== gpc4, Glypican 4 in Danio rerio ==

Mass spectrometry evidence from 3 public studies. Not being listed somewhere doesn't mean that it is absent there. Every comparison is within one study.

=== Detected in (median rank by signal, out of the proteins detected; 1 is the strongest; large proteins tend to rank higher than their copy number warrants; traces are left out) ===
  PAC2 cells  no. 1300 of 6400 (1 study)
  larva  no. 3900 of 6000 (1 study)
  larval trunk  no. 3900 of 5700 (1 study)